PRP40 Pre-mRNA-processing protein PRP40 in Saccharomyces cerevisiae [P33203]

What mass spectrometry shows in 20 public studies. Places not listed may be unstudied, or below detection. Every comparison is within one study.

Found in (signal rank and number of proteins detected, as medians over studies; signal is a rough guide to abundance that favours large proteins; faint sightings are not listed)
- cultured cells [no. 1900 of 3800 (13 studies, middle half 1700 to 2300)]

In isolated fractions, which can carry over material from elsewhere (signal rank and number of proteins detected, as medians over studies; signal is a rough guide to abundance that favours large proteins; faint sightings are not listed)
- cultured cells, chromatin [no. 570 of 4600 (1 study)]

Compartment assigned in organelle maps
- nucleus [yeast cells]

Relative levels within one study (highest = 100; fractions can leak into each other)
- fractions of cultured cells: 100 kDa filter retentate 100, 50 kDa filter retentate 54, 30 kDa filter retentate 3

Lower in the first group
- Zeocin vs untreated, in wild-type cells [chromatin fraction of alpha-factor G1-arrested Saccharomyces cerevisiae cells]: 1.3× (n=3)

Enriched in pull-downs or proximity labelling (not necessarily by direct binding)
- HA-PUB1 WT pull-down vs background control pull-down [anti-HA pull-downs from Saccharomyces cerevisiae cell lysates]: 4.1× (n=5)
- HA-PUB1 mutant N pull-down vs background control pull-down [anti-HA pull-downs from Saccharomyces cerevisiae cell lysates]: 2.3× (n=5)
- His-Hsc82 pull-down vs untagged strain pull-down [cobalt-affinity pull-downs from UV-irradiated Saccharomyces cerevisiae W303 cells]: quantified only in His-Hsc82 WT (n=3)
- FLAG-tagged Jlp2 pull-down vs HA-tagged Jlp2 control [anti-FLAG pull-downs from Saccharomyces cerevisiae cells]: 10× (n=4)